## Membrane-associated transporter protein (Slc45a2), Mus musculus

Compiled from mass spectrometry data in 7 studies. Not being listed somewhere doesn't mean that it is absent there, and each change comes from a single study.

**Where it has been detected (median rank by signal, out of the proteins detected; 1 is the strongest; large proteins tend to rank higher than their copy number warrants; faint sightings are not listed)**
cancer-associated fibroblasts  #1200 of 5500 (1 study)
B16 cells  #2600 of 5600 (1 study)
lung tumor  #3300 of 5500 (1 study)
CD8+ T cells  #4100 of 7700 (1 study)
B16-F10 cells  #5200 of 7400 (1 study)

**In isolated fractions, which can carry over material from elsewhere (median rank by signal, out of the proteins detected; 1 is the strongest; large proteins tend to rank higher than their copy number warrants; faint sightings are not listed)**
B16-F1 cells, extracellular vesicles  #83 of 1500 (1 study)
B16-F1R2 cells, extracellular vesicles  #120 of 1500 (1 study)
B16-F10 cells, extracellular vesicles  #150 of 1400 (2 studies, 140 to 160)